## HVO_2622 – probable oxidoreductase (aldo-keto reductase family protein), Haloferax volcanii

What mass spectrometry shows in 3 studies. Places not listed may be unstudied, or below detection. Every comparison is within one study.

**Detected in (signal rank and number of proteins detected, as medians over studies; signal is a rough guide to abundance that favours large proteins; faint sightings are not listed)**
  cultured cells	#550 of 2100 (2 studies, 430 to 660)

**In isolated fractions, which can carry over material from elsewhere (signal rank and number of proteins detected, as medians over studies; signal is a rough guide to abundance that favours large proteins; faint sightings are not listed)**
  cultured cells, soluble fraction	#220 of 2200 (1 study)
  cultured cells, membranes	#460 of 2200 (1 study)